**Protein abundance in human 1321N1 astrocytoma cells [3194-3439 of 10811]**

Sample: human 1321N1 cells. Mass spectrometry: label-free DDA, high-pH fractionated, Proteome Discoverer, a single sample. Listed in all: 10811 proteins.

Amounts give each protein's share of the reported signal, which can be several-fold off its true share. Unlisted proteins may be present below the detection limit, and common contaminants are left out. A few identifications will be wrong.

| Gene name | Protein name | Amount (ppm) |
| --- | --- | --- |
| WDR7 | WD repeat-containing protein 7 | 38 |
| HMGCL | Hydroxymethylglutaryl-CoA lyase, mitochondrial | 38 |
| PHPT1 | 14 kDa phosphohistidine phosphatase | 38 |
| ATAD1 | Outer mitochondrial transmembrane helix translocase | 38 |
| CHEK1 | Serine/threonine-protein kinase Chk1 | 38 |
| ZNF644 | Zinc finger protein 644 | 38 |
| TOM1L2 | TOM1-like protein 2 | 38 |
| TAOK3 | Serine/threonine-protein kinase TAO3 | 38 |
| CSTF2T | Cleavage stimulation factor subunit 2 tau variant | 38 |
| CLTB | Clathrin light chain B | 38 |
| WRAP73 | WD repeat-containing protein WRAP73 | 38 |
| LAMB2 | Laminin subunit beta-2 | 38 |
| RLIG1 | RNA ligase 1 | 38 |
| ATG4B | Cysteine protease ATG4B | 38 |
| TKFC | Triokinase/FMN cyclase | 38 |
| SAP130 | Histone deacetylase complex subunit SAP130 | 38 |
| INTS4 | Integrator complex subunit 4 | 38 |
| ALKBH5 | RNA demethylase ALKBH5 | 38 |
| MAK16 | Protein MAK16 homolog | 38 |
| SHMT1 | Serine hydroxymethyltransferase, cytosolic | 38 |
| SMAD4 | Mothers against decapentaplegic homolog 4 | 38 |
| IMPACT | Protein IMPACT | 38 |
| CCDC50 | Coiled-coil domain-containing protein 50 | 38 |
| RANBP9 | Ran-binding protein 9 | 38 |
| DIABLO | Diablo IAP-binding mitochondrial protein | 37 |
| SDC1 | Syndecan-1 | 37 |
| GTPBP10 | GTP-binding protein 10 | 37 |
| PLBD2 | Putative phospholipase B-like 2 | 37 |
| FNBP1L | Formin-binding protein 1-like | 37 |
| ARHGDIB | Rho GDP-dissociation inhibitor 2 | 37 |
| ZNRD2 | Protein ZNRD2 | 37 |
| CNNM3 | Metal transporter CNNM3 | 37 |
| SETD2 | Histone-lysine N-methyltransferase SETD2 | 37 |
| RNGTT | mRNA-capping enzyme | 37 |
| KDM3A | Lysine-specific demethylase 3A | 37 |
| KNSTRN | Small kinetochore-associated protein | 37 |
| ITPR2 | Inositol 1,4,5-trisphosphate-gated calcium channel ITPR2 | 37 |
| NDUFS8 | NADH dehydrogenase [ubiquinone] iron-sulfur protein 8, mitochondrial | 37 |
| POGLUT1 | Protein O-glucosyltransferase 1 | 37 |
| EARS2 | Nondiscriminating glutamyl-tRNA synthetase EARS2, mitochondrial | 37 |
| TBCC | Tubulin-specific chaperone C | 37 |
| HS1BP3 | HCLS1-binding protein 3 | 37 |
| PARG | Poly(ADP-ribose) glycohydrolase | 37 |
| SYNRG | Synergin gamma | 37 |
| CEP85 | Centrosomal protein of 85 kDa | 37 |
| RP2 | Protein XRP2 | 37 |
| GOPC | Golgi-associated PDZ and coiled-coil motif-containing protein | 37 |
| SLC38A2 | Sodium-coupled neutral amino acid symporter 2 | 37 |
| C11orf98 | Uncharacterized protein C11orf98 | 37 |
| REPIN1 | DNA-binding protein REPIN1 | 37 |
| NDUFA13 | NADH dehydrogenase [ubiquinone] 1 alpha subcomplex subunit 13 | 37 |
| ANKMY2 | Ankyrin repeat and MYND domain-containing protein 2 | 37 |
| ASB6 | Ankyrin repeat and SOCS box protein 6 | 37 |
| CWC27 | Spliceosome-associated protein CWC27 homolog | 37 |
| NFU1 | NFU1 iron-sulfur cluster scaffold homolog, mitochondrial | 37 |
| SMAP2 | Stromal membrane-associated protein 2 | 37 |
| MCCC2 | Methylcrotonoyl-CoA carboxylase beta chain, mitochondrial | 37 |
| CTDSPL2 | CTD small phosphatase-like protein 2 | 37 |
| PARVB | Beta-parvin | 37 |
| CALCOCO2 | Calcium-binding and coiled-coil domain-containing protein 2 | 37 |
| CMBL | Carboxymethylenebutenolidase homolog | 37 |
| DDB2 | DNA damage-binding protein 2 | 37 |
| TIMMDC1 | Complex I assembly factor TIMMDC1, mitochondrial | 37 |
| VIL1 | Villin-1 | 37 |
| VSNL1 | Visinin-like protein 1 | 37 |
| GCLC | Glutamate--cysteine ligase catalytic subunit | 37 |
| SMC6 | Structural maintenance of chromosomes protein 6 | 37 |
| OS9 | Protein OS-9 | 37 |
| CWF19L1 | CWF19-like protein 1 | 37 |
| TBC1D24 | TBC1 domain family member 24 | 37 |
| PLP2 | Proteolipid protein 2 | 37 |
| MTPAP | Poly(A) RNA polymerase, mitochondrial | 37 |
| STK3 | Serine/threonine-protein kinase 3 | 37 |
| ZZEF1 | Zinc finger ZZ-type and EF-hand domain-containing protein 1 | 37 |
| KHDC4 | KH homology domain-containing protein 4 | 37 |
| AKAP10 | A-kinase anchor protein 10, mitochondrial | 37 |
| USP25 | Ubiquitin carboxyl-terminal hydrolase 25 | 37 |
| CD320 | CD320 antigen | 37 |
| RICTOR | Rapamycin-insensitive companion of mTOR | 37 |
| ZNF281 | Zinc finger protein 281 | 37 |
| RSF1 | Remodeling and spacing factor 1 | 37 |
| EPN1 | Epsin-1 | 37 |
| LRRC8A | Volume-regulated anion channel subunit LRRC8A | 37 |
| MAPK3 | Mitogen-activated protein kinase 3 | 36 |
| KIFAP3 | Kinesin-associated protein 3 | 36 |
| UBE2Q1 | Ubiquitin-conjugating enzyme E2 Q1 | 36 |
| HUS1 | Checkpoint protein HUS1 | 36 |
| UBA5 | Ubiquitin-like modifier-activating enzyme 5 | 36 |
| YJU2 | Splicing factor YJU2 | 36 |
| JUNB | Transcription factor JunB | 36 |
| SERPINB8 | Serpin B8 | 36 |
| MSRA | Mitochondrial peptide methionine sulfoxide reductase | 36 |
| OXA1L | Mitochondrial inner membrane protein OXA1L | 36 |
| TACO1 | Translational activator of cytochrome c oxidase 1 | 36 |
| DHFR | Dihydrofolate reductase | 36 |
| RAB12 | Ras-related protein Rab-12 | 36 |
| VPS8 | Vacuolar protein sorting-associated protein 8 homolog | 36 |
| AKAP11 | A-kinase anchor protein 11 | 36 |
| MTUS1 | Microtubule-associated tumor suppressor 1 | 36 |
| PPP6R2 | Serine/threonine-protein phosphatase 6 regulatory subunit 2 | 36 |
| STK39 | STE20/SPS1-related proline-alanine-rich protein kinase | 36 |
| ACTA2 | Actin, aortic smooth muscle | 36 |
| MBD3 | Methyl-CpG-binding domain protein 3 | 36 |
| PXDN | Peroxidasin homolog | 36 |
| PAWR | PRKC apoptosis WT1 regulator protein | 36 |
| USP32 | Ubiquitin carboxyl-terminal hydrolase 32 | 36 |
| APLP2 | Amyloid beta precursor like protein 2 | 36 |
| SURF6 | Surfeit locus protein 6 | 36 |
| ACP2 | Lysosomal acid phosphatase | 36 |
| ABLIM1 | Actin-binding LIM protein 1 | 36 |
| MRPL53 | Large ribosomal subunit protein mL53 | 36 |
| PYM1 | Partner of Y14 and mago | 36 |
| USP36 | Ubiquitin carboxyl-terminal hydrolase 36 | 36 |
| LIMS1 | LIM and senescent cell antigen-like-containing domain protein 1 | 36 |
| CD151 | CD151 antigen | 36 |
| TLE1 | Transducin-like enhancer protein 1 | 36 |
| MTMR6 | Phosphatidylinositol-3,5-bisphosphate 3-phosphatase MTMR6 | 36 |
| BCL10 | B-cell lymphoma/leukemia 10 | 36 |
| MLYCD | Malonyl-CoA decarboxylase, mitochondrial | 36 |
| POLR3F | DNA-directed RNA polymerase III subunit RPC6 | 36 |
| FANCD2 | Fanconi anemia group D2 protein | 36 |
| SHKBP1 | SH3KBP1-binding protein 1 | 36 |
| SNX4 | Sorting nexin-4 | 36 |
| GCFC2 | Intron Large complex component GCFC2 | 36 |
| RASA3 | Ras GTPase-activating protein 3 | 36 |
| RNF214 | RING finger protein 214 | 36 |
| ASPM | Abnormal spindle-like microcephaly-associated protein | 36 |
| MRPS18B | Small ribosomal subunit protein mS40 | 36 |
| DLGAP4 | Disks large-associated protein 4 | 36 |
| MRPS5 | Small ribosomal subunit protein uS5m | 36 |
| ARHGAP12 | Rho GTPase-activating protein 12 | 35 |
| VPS52 | Vacuolar protein sorting-associated protein 52 homolog | 35 |
| TRMT1L | tRNA (guanine(27)-N(2))-dimethyltransferase | 35 |
| FAAP24 | Fanconi anemia core complex-associated protein 24 | 35 |
| DVL2 | Segment polarity protein dishevelled homolog DVL-2 | 35 |
| KTI12 | Protein KTI12 homolog | 35 |
| VPS51 | Vacuolar protein sorting-associated protein 51 homolog | 35 |
| CUL7 | Cullin-7 | 35 |
| SCFD2 | Sec1 family domain-containing protein 2 | 35 |
| POGLUT3 | Protein O-glucosyltransferase 3 | 35 |
| ZNF318 | Zinc finger protein 318 | 35 |
| CUX1 | Homeobox protein cut-like 1 | 35 |
| PHC2 | Polyhomeotic-like protein 2 | 35 |
| RB1CC1 | RB1-inducible coiled-coil protein 1 | 35 |
| MVB12A | Multivesicular body subunit 12A | 35 |
| DOCK1 | Dedicator of cytokinesis protein 1 | 35 |
| ARID2 | AT-rich interactive domain-containing protein 2 | 35 |
| KIF18B | Kinesin-like protein KIF18B | 35 |
| TPRN | Taperin | 35 |
| GPX4 | Phospholipid hydroperoxide glutathione peroxidase GPX4 | 35 |
| DCAF8 | DDB1- and CUL4-associated factor 8 | 35 |
| GUK1 | Guanylate kinase | 35 |
| SEC62 | Translocation protein SEC62 | 35 |
| RPS19BP1 | Active regulator of SIRT1 | 35 |
| ACAP2 | Arf-GAP with coiled-coil, ANK repeat and PH domain-containing protein 2 | 35 |
| ATP6V0A1 | V-type proton ATPase 116 kDa subunit a 1 | 35 |
| ASH2L | Set1/Ash2 histone methyltransferase complex subunit ASH2 | 35 |
| PDE4DIP | Myomegalin | 35 |
| FCHO2 | F-BAR domain only protein 2 | 35 |
| DPH2 | 2-(3-amino-3-carboxypropyl)histidine synthase subunit 2 | 35 |
| XPNPEP3 | Xaa-Pro aminopeptidase 3 | 35 |
| PTCD1 | Pentatricopeptide repeat-containing protein 1, mitochondrial | 35 |
| TRIM24 | Transcription intermediary factor 1-alpha | 35 |
| CWC22 | Pre-mRNA-splicing factor CWC22 homolog | 35 |
| SH3GLB2 | Endophilin-B2 | 35 |
| TTI1 | TELO2-interacting protein 1 homolog | 35 |
| RPTOR | Regulatory-associated protein of mTOR | 35 |
| AJUBA | LIM domain-containing protein ajuba | 35 |
| GINS3 | DNA replication complex GINS protein PSF3 | 35 |
| MAP1LC3B | Microtubule-associated protein 1 light chain 3 beta | 35 |
| PRPS1 | Ribose-phosphate pyrophosphokinase 1 | 35 |
| MRPS26 | Small ribosomal subunit protein mS26 | 35 |
| RBBP5 | Retinoblastoma-binding protein 5 | 35 |
| EP300 | Histone acetyltransferase p300 | 35 |
| TRAF7 | E3 ubiquitin-protein ligase TRAF7 | 35 |
| SEC11A | Signal peptidase complex catalytic subunit SEC11A | 35 |
| PPP6C | Serine/threonine-protein phosphatase 6 catalytic subunit | 35 |
| CCDC43 | Coiled-coil domain-containing protein 43 | 35 |
| NGLY1 | Peptide-N(4)-(N-acetyl-beta-glucosaminyl)asparagine amidase | 35 |
| SPG11 | Spatacsin | 35 |
| MAP3K4 | Mitogen-activated protein kinase kinase kinase 4 | 35 |
| SERPINE2 | Glia-derived nexin | 35 |
| TIMELESS | Protein timeless homolog | 35 |
| SYNJ1 | Synaptojanin-1 | 35 |
| NENF | Neudesin | 34 |
| SCAF11 | Protein SCAF11 | 34 |
| MED16 | Mediator of RNA polymerase II transcription subunit 16 | 34 |
| MID1IP1 | Mid1-interacting protein 1 | 34 |
| PCNP | PEST proteolytic signal-containing nuclear protein | 34 |
| ATG16L1 | Autophagy-related protein 16-1 | 34 |
| SEC61A1 | Protein transport protein Sec61 subunit alpha isoform 1 | 34 |
| TRMT13 | tRNA:m(4)X modification enzyme TRM13 homolog | 34 |
| IKBKB | Inhibitor of nuclear factor kappa-B kinase subunit beta | 34 |
| GOLPH3 | Golgi phosphoprotein 3 | 34 |
| HOOK1 | Protein Hook homolog 1 | 34 |
| DMXL1 | DmX-like protein 1 | 34 |
| LYRM7 | Complex III assembly factor LYRM7 | 34 |
| DNAJC21 | DnaJ homolog subfamily C member 21 | 34 |
| DDRGK1 | DDRGK domain-containing protein 1 | 34 |
| ARHGEF11 | Rho guanine nucleotide exchange factor 11 | 34 |
| NCBP3 | Nuclear cap-binding protein subunit 3 | 34 |
| GALM | Galactose mutarotase | 34 |
| ANPEP | Aminopeptidase N | 34 |
| ORC5 | Origin recognition complex subunit 5 | 34 |
| NCK1 | SH2/SH3 adapter protein NCK1 | 34 |
| FARP1 | FERM, ARHGEF and pleckstrin domain-containing protein 1 | 34 |
| WAC | WW domain-containing adapter protein with coiled-coil | 34 |
| HS2ST1 | Heparan sulfate 2-O-sulfotransferase 1 | 34 |
| PAPSS2 | Bifunctional 3'-phosphoadenosine 5'-phosphosulfate synthase 2 | 34 |
| ATL2 | Atlastin-2 | 34 |
| DCUN1D1 | DCN1-like protein 1 | 34 |
| TTC5 | Tetratricopeptide repeat protein 5 | 34 |
| ZGPAT | Zinc finger CCCH-type with G patch domain-containing protein | 34 |
| EIPR1 | EARP and GARP complex-interacting protein 1 | 34 |
| P3H4 | Endoplasmic reticulum protein SC65 | 34 |
| NIT1 | Deaminated glutathione amidase | 34 |
| NBN | Nibrin | 34 |
| PPIE | Peptidyl-prolyl cis-trans isomerase E | 34 |
| OTULIN | Ubiquitin thioesterase otulin | 34 |
| ARAP1 | Arf-GAP with Rho-GAP domain, ANK repeat and PH domain-containing protein 1 | 34 |
| CARS2 | Probable cysteine--tRNA ligase, mitochondrial | 34 |
| EEF1AKMT2 | EEF1A lysine methyltransferase 2 | 34 |
| TACC2 | Transforming acidic coiled-coil-containing protein 2 | 34 |
| NPM3 | Nucleoplasmin-3 | 34 |
| RPL39 | Large ribosomal subunit protein eL39 | 34 |
| RAD18 | E3 ubiquitin-protein ligase RAD18 | 34 |
| PEAK1 | Inactive tyrosine-protein kinase PEAK1 | 34 |
| POLR2E | DNA-directed RNA polymerases I, II, and III subunit RPABC1 | 34 |
| GRPEL2 | GrpE protein homolog 2, mitochondrial | 34 |
| STIM1 | Stromal interaction molecule 1 | 34 |
| FRG1 | Protein FRG1 | 34 |
| BGN | Biglycan | 34 |
| ISCU | Iron-sulfur cluster assembly enzyme ISCU | 34 |
| RIN1 | Ras and Rab interactor 1 | 34 |
| APOD | Apolipoprotein D | 34 |
| RPS28 | Small ribosomal subunit protein eS28 | 34 |
| MCCC1 | Methylcrotonoyl-CoA carboxylase subunit alpha, mitochondrial | 34 |
| RAB9A | Ras-related protein Rab-9A | 34 |
| MGAT2 | Alpha-1,6-mannosyl-glycoprotein 2-beta-N-acetylglucosaminyltransferase | 34 |
| GADD45GIP1 | Large ribosomal subunit protein mL64 | 34 |
| VKORC1 | Vitamin K epoxide reductase complex subunit 1 | 34 |
| METTL16 | RNA N(6)-adenosine-methyltransferase METTL16 | 34 |
| ARID4B | AT-rich interactive domain-containing protein 4B | 34 |
| PPP1R14B | Protein phosphatase 1 regulatory subunit 14B | 34 |
| PTTG1IP | Pituitary tumor-transforming gene 1 protein-interacting protein | 33 |
| STAT2 | Signal transducer and activator of transcription 2 | 33 |